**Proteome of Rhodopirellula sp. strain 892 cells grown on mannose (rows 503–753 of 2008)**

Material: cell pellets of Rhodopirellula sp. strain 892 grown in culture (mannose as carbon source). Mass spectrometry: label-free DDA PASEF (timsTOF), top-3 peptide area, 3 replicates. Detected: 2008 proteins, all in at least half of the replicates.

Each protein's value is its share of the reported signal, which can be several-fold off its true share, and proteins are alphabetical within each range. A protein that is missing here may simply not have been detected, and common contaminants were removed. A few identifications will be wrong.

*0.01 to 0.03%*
{"gene_or_accession": "NNIAPDME_00005", "protein": "Phenylalanine--tRNA ligase beta subunit"}
{"gene_or_accession": "NNIAPDME_00018", "protein": "hypothetical protein"}
{"gene_or_accession": "NNIAPDME_00040", "protein": "hypothetical protein"}
{"gene_or_accession": "NNIAPDME_00047", "protein": "Cysteine--tRNA ligase"}
{"gene_or_accession": "NNIAPDME_00050", "protein": "Ketol-acid reductoisomerase (NAD(+))"}
{"gene_or_accession": "NNIAPDME_00072", "protein": "hypothetical protein"}
{"gene_or_accession": "NNIAPDME_00092", "protein": "Multidrug resistance protein MdtA"}
{"gene_or_accession": "NNIAPDME_00106", "protein": "hypothetical protein"}
{"gene_or_accession": "NNIAPDME_00137", "protein": "hypothetical protein"}
{"gene_or_accession": "NNIAPDME_00164", "protein": "Glucose-6-phosphate 1-dehydrogenase 2"}
{"gene_or_accession": "NNIAPDME_00225", "protein": "hypothetical protein"}
{"gene_or_accession": "NNIAPDME_00226", "protein": "hypothetical protein"}
{"gene_or_accession": "NNIAPDME_00324", "protein": "hypothetical protein"}
{"gene_or_accession": "NNIAPDME_00499", "protein": "hypothetical protein"}
{"gene_or_accession": "NNIAPDME_00500", "protein": "hypothetical protein"}
{"gene_or_accession": "NNIAPDME_00507", "protein": "Ribonuclease R"}
{"gene_or_accession": "NNIAPDME_00510", "protein": "Methionine--tRNA ligase"}
{"gene_or_accession": "NNIAPDME_00535", "protein": "putative protein YhaZ"}
{"gene_or_accession": "NNIAPDME_00594", "protein": "Sensor histidine kinase RcsC"}
{"gene_or_accession": "NNIAPDME_00614", "protein": "AI-2 transport protein TqsA"}
{"gene_or_accession": "NNIAPDME_00615", "protein": "putative cation-transporting ATPase F"}
{"gene_or_accession": "NNIAPDME_00669", "protein": "hypothetical protein"}
{"gene_or_accession": "NNIAPDME_00763", "protein": "hypothetical protein"}
{"gene_or_accession": "NNIAPDME_00855", "protein": "Putative cation/proton antiporter YbaL"}
{"gene_or_accession": "NNIAPDME_00862", "protein": "hypothetical protein"}
{"gene_or_accession": "NNIAPDME_00867", "protein": "hypothetical protein"}
{"gene_or_accession": "NNIAPDME_00909", "protein": "hypothetical protein"}
{"gene_or_accession": "NNIAPDME_00967", "protein": "putative enoyl-CoA hydratase 1"}
{"gene_or_accession": "NNIAPDME_00994", "protein": "hypothetical protein"}
{"gene_or_accession": "NNIAPDME_01020", "protein": "hypothetical protein"}
{"gene_or_accession": "NNIAPDME_01031", "protein": "hypothetical protein"}
{"gene_or_accession": "NNIAPDME_01032", "protein": "Sensor histidine kinase RcsC"}
{"gene_or_accession": "NNIAPDME_01042", "protein": "hypothetical protein"}
{"gene_or_accession": "NNIAPDME_01078", "protein": "Methylmalonyl-CoA mutase small subunit"}
{"gene_or_accession": "NNIAPDME_01093", "protein": "RNA polymerase sigma factor RpoD"}
{"gene_or_accession": "NNIAPDME_01105", "protein": "putative protein kinase UbiB"}
{"gene_or_accession": "NNIAPDME_01113", "protein": "Serine/threonine-protein kinase PknD"}
{"gene_or_accession": "NNIAPDME_01115", "protein": "Serine/threonine-protein kinase PknD"}
{"gene_or_accession": "NNIAPDME_01116", "protein": "hypothetical protein"}
{"gene_or_accession": "NNIAPDME_01127", "protein": "hypothetical protein"}
{"gene_or_accession": "NNIAPDME_01132", "protein": "hypothetical protein"}
{"gene_or_accession": "NNIAPDME_01149", "protein": "Glutaconyl-CoA decarboxylase subunit beta"}
{"gene_or_accession": "NNIAPDME_01154", "protein": "hypothetical protein"}
{"gene_or_accession": "NNIAPDME_01161", "protein": "Ribosomal RNA small subunit methyltransferase A"}
{"gene_or_accession": "NNIAPDME_01165", "protein": "hypothetical protein"}
{"gene_or_accession": "NNIAPDME_01215", "protein": "Alpha-L-rhamnosidase"}
{"gene_or_accession": "NNIAPDME_01230", "protein": "hypothetical protein"}
{"gene_or_accession": "NNIAPDME_01359", "protein": "hypothetical protein"}
{"gene_or_accession": "NNIAPDME_01369", "protein": "hypothetical protein"}
{"gene_or_accession": "NNIAPDME_01371", "protein": "hypothetical protein"}
{"gene_or_accession": "NNIAPDME_01373", "protein": "D-3-phosphoglycerate dehydrogenase"}
{"gene_or_accession": "NNIAPDME_01403", "protein": "hypothetical protein"}
{"gene_or_accession": "NNIAPDME_01452", "protein": "Putative aminopeptidase YsdC"}
{"gene_or_accession": "NNIAPDME_01471", "protein": "hypothetical protein"}
{"gene_or_accession": "NNIAPDME_01520", "protein": "hypothetical protein"}
{"gene_or_accession": "NNIAPDME_01552", "protein": "hypothetical protein"}
{"gene_or_accession": "NNIAPDME_01615", "protein": "Biosynthetic arginine decarboxylase"}
{"gene_or_accession": "NNIAPDME_01653", "protein": "hypothetical protein"}
{"gene_or_accession": "NNIAPDME_01667", "protein": "hypothetical protein"}
{"gene_or_accession": "NNIAPDME_01718", "protein": "Glutamine synthetase"}
{"gene_or_accession": "NNIAPDME_01741", "protein": "3-deoxy-D-manno-octulosonic acid transferase"}
{"gene_or_accession": "NNIAPDME_01764", "protein": "Tail-specific protease"}
{"gene_or_accession": "NNIAPDME_01804", "protein": "Acetylornithine aminotransferase"}
{"gene_or_accession": "NNIAPDME_01813", "protein": "hypothetical protein"}
{"gene_or_accession": "NNIAPDME_01818", "protein": "Sulfate adenylyltransferase subunit 2"}
{"gene_or_accession": "NNIAPDME_01837", "protein": "hypothetical protein"}
{"gene_or_accession": "NNIAPDME_01841", "protein": "hypothetical protein"}
{"gene_or_accession": "NNIAPDME_01846", "protein": "Peptidyl-tRNA hydrolase ArfB"}
{"gene_or_accession": "NNIAPDME_01908", "protein": "putative protein"}
{"gene_or_accession": "NNIAPDME_01910", "protein": "hypothetical protein"}
{"gene_or_accession": "NNIAPDME_01916", "protein": "hypothetical protein"}
{"gene_or_accession": "NNIAPDME_01922", "protein": "hypothetical protein"}
{"gene_or_accession": "NNIAPDME_01925", "protein": "hypothetical protein"}
{"gene_or_accession": "NNIAPDME_01926", "protein": "hypothetical protein"}
{"gene_or_accession": "NNIAPDME_01929", "protein": "hypothetical protein"}
{"gene_or_accession": "NNIAPDME_01945", "protein": "hypothetical protein"}
{"gene_or_accession": "NNIAPDME_01949", "protein": "hypothetical protein"}
{"gene_or_accession": "NNIAPDME_01961", "protein": "Outer membrane protein assembly factor BamB"}
{"gene_or_accession": "NNIAPDME_01966", "protein": "hypothetical protein"}
{"gene_or_accession": "NNIAPDME_01967", "protein": "hypothetical protein"}
{"gene_or_accession": "NNIAPDME_01970", "protein": "hypothetical protein"}
{"gene_or_accession": "NNIAPDME_01971", "protein": "Peptidyl-prolyl cis-trans isomerase A"}
{"gene_or_accession": "NNIAPDME_01978", "protein": "hypothetical protein"}
{"gene_or_accession": "NNIAPDME_01988", "protein": "hypothetical protein"}
{"gene_or_accession": "NNIAPDME_02009", "protein": "Branched-chain-amino-acid aminotransferase"}
{"gene_or_accession": "NNIAPDME_02029", "protein": "hypothetical protein"}
{"gene_or_accession": "NNIAPDME_02103", "protein": "hypothetical protein"}
{"gene_or_accession": "NNIAPDME_02106", "protein": "hypothetical protein"}
{"gene_or_accession": "NNIAPDME_02165", "protein": "UDP-N-acetylenolpyruvoylglucosamine reductase"}
{"gene_or_accession": "NNIAPDME_02195", "protein": "Lipoprotein signal peptidase"}
{"gene_or_accession": "NNIAPDME_02210", "protein": "hypothetical protein"}
{"gene_or_accession": "NNIAPDME_02341", "protein": "hypothetical protein"}
{"gene_or_accession": "NNIAPDME_02343", "protein": "hypothetical protein"}
{"gene_or_accession": "NNIAPDME_02348", "protein": "hypothetical protein"}
{"gene_or_accession": "NNIAPDME_02396", "protein": "2 3 4 5-tetrahydropyridine-2 6-dicarboxylate N-acetyltransferase"}
{"gene_or_accession": "NNIAPDME_02401", "protein": "UDP-N-acetyl-alpha-D-glucosamine C6 dehydratase"}
{"gene_or_accession": "NNIAPDME_02406", "protein": "Proton/glutamate-aspartate symporter"}
{"gene_or_accession": "NNIAPDME_02410", "protein": "Outer membrane protein assembly factor BamB"}
{"gene_or_accession": "NNIAPDME_02414", "protein": "hypothetical protein"}
{"gene_or_accession": "NNIAPDME_02450", "protein": "Chondramide synthase cmdD"}
{"gene_or_accession": "NNIAPDME_02453", "protein": "hypothetical protein"}
{"gene_or_accession": "NNIAPDME_02454", "protein": "hypothetical protein"}
{"gene_or_accession": "NNIAPDME_02482", "protein": "Lactate utilization protein C"}
{"gene_or_accession": "NNIAPDME_02487", "protein": "hypothetical protein"}
{"gene_or_accession": "NNIAPDME_02493", "protein": "hypothetical protein"}
{"gene_or_accession": "NNIAPDME_02545", "protein": "hypothetical protein"}
{"gene_or_accession": "NNIAPDME_02606", "protein": "hypothetical protein"}
{"gene_or_accession": "NNIAPDME_02629", "protein": "hypothetical protein"}
{"gene_or_accession": "NNIAPDME_02663", "protein": "Protein YghO"}
{"gene_or_accession": "NNIAPDME_02665", "protein": "hypothetical protein"}
{"gene_or_accession": "NNIAPDME_02671", "protein": "hypothetical protein"}
{"gene_or_accession": "NNIAPDME_02685", "protein": "hypothetical protein"}
{"gene_or_accession": "NNIAPDME_02687", "protein": "Mannosylglucosylglycerate synthase"}
{"gene_or_accession": "NNIAPDME_02697", "protein": "Na(+)/H(+) antiporter subunit D"}
{"gene_or_accession": "NNIAPDME_02721", "protein": "H(+)/Cl(-) exchange transporter ClcA"}
{"gene_or_accession": "NNIAPDME_02733", "protein": "hypothetical protein"}
{"gene_or_accession": "NNIAPDME_02764", "protein": "Sensor histidine kinase RcsC"}
{"gene_or_accession": "NNIAPDME_02861", "protein": "Inositol 2-dehydrogenase/D-chiro-inositol 3-dehydrogenase"}
{"gene_or_accession": "NNIAPDME_02876", "protein": "Argininosuccinate lyase"}
{"gene_or_accession": "NNIAPDME_02884", "protein": "hypothetical protein"}
{"gene_or_accession": "NNIAPDME_02961", "protein": "hypothetical protein"}
{"gene_or_accession": "NNIAPDME_03071", "protein": "hypothetical protein"}
{"gene_or_accession": "NNIAPDME_03138", "protein": "50S ribosomal protein L9"}
{"gene_or_accession": "NNIAPDME_03140", "protein": "hypothetical protein"}
{"gene_or_accession": "NNIAPDME_03166", "protein": "Undecaprenyl-phosphate 4-deoxy-4-formamido-L-arabinose transferase"}
{"gene_or_accession": "NNIAPDME_03177", "protein": "hypothetical protein"}
{"gene_or_accession": "NNIAPDME_03185", "protein": "hypothetical protein"}
{"gene_or_accession": "NNIAPDME_03188", "protein": "Serine/threonine-protein kinase PknD"}
{"gene_or_accession": "NNIAPDME_03197", "protein": "hypothetical protein"}
{"gene_or_accession": "NNIAPDME_03269", "protein": "Serine/threonine-protein kinase PknD"}
{"gene_or_accession": "NNIAPDME_03295", "protein": "Toluene efflux pump membrane transporter TtgH"}
{"gene_or_accession": "NNIAPDME_03296", "protein": "hypothetical protein"}
{"gene_or_accession": "NNIAPDME_03328", "protein": "hypothetical protein"}
{"gene_or_accession": "NNIAPDME_03356", "protein": "hypothetical protein"}
{"gene_or_accession": "NNIAPDME_03372", "protein": "2-oxoglutarate dehydrogenase E1 component"}
{"gene_or_accession": "NNIAPDME_03430", "protein": "Bifunctional PGK/TIM"}
{"gene_or_accession": "NNIAPDME_03440", "protein": "Putative multidrug export ATP-binding/permease protein"}
{"gene_or_accession": "NNIAPDME_03448", "protein": "hypothetical protein"}
{"gene_or_accession": "NNIAPDME_03458", "protein": "hypothetical protein"}
{"gene_or_accession": "NNIAPDME_03466", "protein": "ATP synthase subunit delta"}
{"gene_or_accession": "NNIAPDME_03499", "protein": "hypothetical protein"}
{"gene_or_accession": "NNIAPDME_03500", "protein": "Multidrug export protein AcrF"}
{"gene_or_accession": "NNIAPDME_03529", "protein": "hypothetical protein"}
{"gene_or_accession": "NNIAPDME_03550", "protein": "hypothetical protein"}
{"gene_or_accession": "NNIAPDME_03563", "protein": "Type 3 secretion system secretin"}
{"gene_or_accession": "NNIAPDME_03571", "protein": "hypothetical protein"}
{"gene_or_accession": "NNIAPDME_03608", "protein": "hypothetical protein"}
{"gene_or_accession": "NNIAPDME_03624", "protein": "Valine--tRNA ligase"}
{"gene_or_accession": "NNIAPDME_03626", "protein": "hypothetical protein"}
{"gene_or_accession": "NNIAPDME_03632", "protein": "Leucine--tRNA ligase"}
{"gene_or_accession": "NNIAPDME_03645", "protein": "Inosine-5'-monophosphate dehydrogenase"}
{"gene_or_accession": "NNIAPDME_03678", "protein": "hypothetical protein"}
{"gene_or_accession": "NNIAPDME_03694", "protein": "hypothetical protein"}
{"gene_or_accession": "NNIAPDME_03751", "protein": "10 kDa chaperonin"}
{"gene_or_accession": "NNIAPDME_03757", "protein": "ATP phosphoribosyltransferase"}
{"gene_or_accession": "NNIAPDME_03776", "protein": "hypothetical protein"}
{"gene_or_accession": "NNIAPDME_03827", "protein": "hypothetical protein"}
{"gene_or_accession": "NNIAPDME_03840", "protein": "hypothetical protein"}
{"gene_or_accession": "NNIAPDME_03842", "protein": "hypothetical protein"}
{"gene_or_accession": "NNIAPDME_03870", "protein": "hypothetical protein"}
{"gene_or_accession": "NNIAPDME_03891", "protein": "hypothetical protein"}
{"gene_or_accession": "NNIAPDME_03913", "protein": "hypothetical protein"}
{"gene_or_accession": "NNIAPDME_03925", "protein": "ABC transporter ATP-binding/permease protein YojI"}
{"gene_or_accession": "NNIAPDME_03964", "protein": "hypothetical protein"}
{"gene_or_accession": "NNIAPDME_04024", "protein": "Sodium/glucose cotransporter"}
{"gene_or_accession": "NNIAPDME_04038", "protein": "ATP-dependent Clp protease proteolytic subunit"}
{"gene_or_accession": "NNIAPDME_04092", "protein": "Adenylosuccinate synthetase"}
{"gene_or_accession": "NNIAPDME_04135", "protein": "Lysine--tRNA ligase"}
{"gene_or_accession": "NNIAPDME_04137", "protein": "Sensor histidine kinase RcsC"}
{"gene_or_accession": "NNIAPDME_04359", "protein": "hypothetical protein"}
{"gene_or_accession": "NNIAPDME_04394", "protein": "Putative multidrug export ATP-binding/permease protein"}
{"gene_or_accession": "NNIAPDME_04403", "protein": "Polyphosphate kinase"}
{"gene_or_accession": "NNIAPDME_04405", "protein": "hypothetical protein"}
{"gene_or_accession": "NNIAPDME_04414", "protein": "hypothetical protein"}
{"gene_or_accession": "NNIAPDME_04430", "protein": "hypothetical protein"}
{"gene_or_accession": "NNIAPDME_04432", "protein": "hypothetical protein"}
{"gene_or_accession": "NNIAPDME_04444", "protein": "hypothetical protein"}
{"gene_or_accession": "NNIAPDME_04604", "protein": "Pyrophosphate--fructose 6-phosphate 1-phosphotransferase"}
{"gene_or_accession": "NNIAPDME_04655", "protein": "hypothetical protein"}
{"gene_or_accession": "NNIAPDME_04708", "protein": "Phosphoglycerate kinase"}
{"gene_or_accession": "NNIAPDME_04722", "protein": "hypothetical protein"}
{"gene_or_accession": "NNIAPDME_04782", "protein": "IS4 family transposase ISAzvi7"}
{"gene_or_accession": "NNIAPDME_04785", "protein": "hypothetical protein"}
{"gene_or_accession": "NNIAPDME_04863", "protein": "hypothetical protein"}
{"gene_or_accession": "NNIAPDME_04886", "protein": "hypothetical protein"}
{"gene_or_accession": "NNIAPDME_04911", "protein": "hypothetical protein"}
{"gene_or_accession": "NNIAPDME_04918", "protein": "Xylulose kinase"}
{"gene_or_accession": "NNIAPDME_04928", "protein": "Na(+)-translocating NADH-quinone reductase subunit D"}
{"gene_or_accession": "NNIAPDME_04933", "protein": "Manganese transport system membrane protein MntC"}
{"gene_or_accession": "NNIAPDME_04944", "protein": "hypothetical protein"}
{"gene_or_accession": "NNIAPDME_05000", "protein": "Uronate isomerase"}
{"gene_or_accession": "NNIAPDME_05053", "protein": "hypothetical protein"}
{"gene_or_accession": "NNIAPDME_05054", "protein": "hypothetical protein"}
{"gene_or_accession": "NNIAPDME_05058", "protein": "hypothetical protein"}
{"gene_or_accession": "NNIAPDME_05062", "protein": "LPS-assembly protein LptD"}
{"gene_or_accession": "NNIAPDME_05072", "protein": "Carbon dioxide-concentrating mechanism protein CcmK"}
{"gene_or_accession": "NNIAPDME_05078", "protein": "LexA repressor"}
{"gene_or_accession": "NNIAPDME_05119", "protein": "hypothetical protein"}
{"gene_or_accession": "NNIAPDME_05127", "protein": "hypothetical protein"}
{"gene_or_accession": "NNIAPDME_05158", "protein": "DNA gyrase subunit B"}
{"gene_or_accession": "NNIAPDME_05201", "protein": "hypothetical protein"}
{"gene_or_accession": "NNIAPDME_05202", "protein": "hypothetical protein"}
{"gene_or_accession": "NNIAPDME_05225", "protein": "hypothetical protein"}
{"gene_or_accession": "NNIAPDME_05427", "protein": "Trigger factor"}
{"gene_or_accession": "NNIAPDME_05439", "protein": "Magnesium transporter MgtE"}
{"gene_or_accession": "NNIAPDME_05459", "protein": "Carbamoyl-phosphate synthase large chain"}
{"gene_or_accession": "NNIAPDME_05462", "protein": "hypothetical protein"}
{"gene_or_accession": "NNIAPDME_05464", "protein": "Heme A synthase"}
{"gene_or_accession": "NNIAPDME_05529", "protein": "hypothetical protein"}
{"gene_or_accession": "NNIAPDME_05598", "protein": "hypothetical protein"}
{"gene_or_accession": "NNIAPDME_05646", "protein": "Vitamin B12 import ATP-binding protein BtuD"}
{"gene_or_accession": "NNIAPDME_05649", "protein": "Dipeptide transport system permease protein DppB"}
{"gene_or_accession": "NNIAPDME_05656", "protein": "hypothetical protein"}
{"gene_or_accession": "NNIAPDME_05689", "protein": "3-oxoacyl-[acyl-carrier-protein] synthase 3"}
{"gene_or_accession": "NNIAPDME_05699", "protein": "Aspartyl/glutamyl-tRNA(Asn/Gln) amidotransferase subunit B"}
{"gene_or_accession": "NNIAPDME_05799", "protein": "Glycine dehydrogenase (decarboxylating)"}
{"gene_or_accession": "NNIAPDME_05899", "protein": "Pyrophosphate--fructose 6-phosphate 1-phosphotransferase"}
{"gene_or_accession": "NNIAPDME_05953", "protein": "Solute-binding protein"}
{"gene_or_accession": "NNIAPDME_05955", "protein": "C4-dicarboxylate TRAP transporter large permease protein DctM"}
{"gene_or_accession": "NNIAPDME_05998", "protein": "hypothetical protein"}
{"gene_or_accession": "NNIAPDME_06025", "protein": "Efflux pump membrane transporter BepE"}
{"gene_or_accession": "NNIAPDME_06026", "protein": "Solvent efflux pump periplasmic linker SrpA"}
{"gene_or_accession": "NNIAPDME_06083", "protein": "Tol-Pal system protein TolR"}
{"gene_or_accession": "NNIAPDME_06119", "protein": "Vitamin B12 import ATP-binding protein BtuD"}
{"gene_or_accession": "NNIAPDME_06124", "protein": "hypothetical protein"}
{"gene_or_accession": "NNIAPDME_06157", "protein": "N-acetylgalactosamine-6-O-sulfatase"}
{"gene_or_accession": "NNIAPDME_06265", "protein": "hypothetical protein"}
{"gene_or_accession": "NNIAPDME_06300", "protein": "hypothetical protein"}
{"gene_or_accession": "NNIAPDME_06304", "protein": "Cobalt-zinc-cadmium resistance protein CzcA"}
{"gene_or_accession": "NNIAPDME_06306", "protein": "hypothetical protein"}
{"gene_or_accession": "NNIAPDME_06345", "protein": "Serine/threonine-protein kinase PknD"}
{"gene_or_accession": "NNIAPDME_06459", "protein": "hypothetical protein"}
{"gene_or_accession": "NNIAPDME_06467", "protein": "ABC transporter ATP-binding protein uup"}
{"gene_or_accession": "NNIAPDME_06484", "protein": "hypothetical protein"}
{"gene_or_accession": "NNIAPDME_06631", "protein": "hypothetical protein"}
{"gene_or_accession": "NNIAPDME_06633", "protein": "hypothetical protein"}
{"gene_or_accession": "NNIAPDME_06640", "protein": "Transcription antitermination protein NusB"}
{"gene_or_accession": "NNIAPDME_06644", "protein": "Undecaprenyl-phosphate 4-deoxy-4-formamido-L-arabinose transferase"}
{"gene_or_accession": "NNIAPDME_06744", "protein": "ATP-dependent RNA helicase RhlE"}
{"gene_or_accession": "NNIAPDME_06783", "protein": "hypothetical protein"}
{"gene_or_accession": "NNIAPDME_06801", "protein": "hypothetical protein"}
{"gene_or_accession": "NNIAPDME_06804", "protein": "hypothetical protein"}
{"gene_or_accession": "NNIAPDME_06825", "protein": "hypothetical protein"}
{"gene_or_accession": "NNIAPDME_06834", "protein": "Phospho-2-dehydro-3-deoxyheptonate aldolase Phe-sensitive"}
{"gene_or_accession": "NNIAPDME_06846", "protein": "hypothetical protein"}
{"gene_or_accession": "NNIAPDME_06848", "protein": "hypothetical protein"}
{"gene_or_accession": "NNIAPDME_06861", "protein": "hypothetical protein"}
{"gene_or_accession": "NNIAPDME_06877", "protein": "hypothetical protein"}
{"gene_or_accession": "NNIAPDME_06880", "protein": "Apolipoprotein N-acyltransferase"}
{"gene_or_accession": "NNIAPDME_06882", "protein": "hypothetical protein"}
{"gene_or_accession": "NNIAPDME_06888", "protein": "hypothetical protein"}